psaA (Photosystem I P700 chlorophyll a apoprotein A1) in Oryza sativa

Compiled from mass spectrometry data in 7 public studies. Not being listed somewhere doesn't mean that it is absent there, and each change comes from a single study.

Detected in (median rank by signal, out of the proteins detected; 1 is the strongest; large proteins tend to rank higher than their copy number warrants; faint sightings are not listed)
leaf: #90 of 7700 (4 studies, 20 to 400)
shoot: #220 of 4300 (1 study)
shoot (Oryza sativa with Rhizoctonia solani): #240 of 4300 (1 study)
seedling: #250 of 4200 (1 study)
seed: #3600 of 6000 (1 study)

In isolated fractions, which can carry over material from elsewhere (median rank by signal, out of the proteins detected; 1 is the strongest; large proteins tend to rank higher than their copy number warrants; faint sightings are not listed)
shoot, extracellular vesicles (Oryza sativa with Rhizoctonia solani): #73 of 3300 (1 study)
shoot, extracellular vesicles: #91 of 3900 (1 study)
chloroplasts, membranes: #33 of 440 (1 study)

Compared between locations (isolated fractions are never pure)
seed vs leaf, in Oryza sativa: 45x lower (n=3)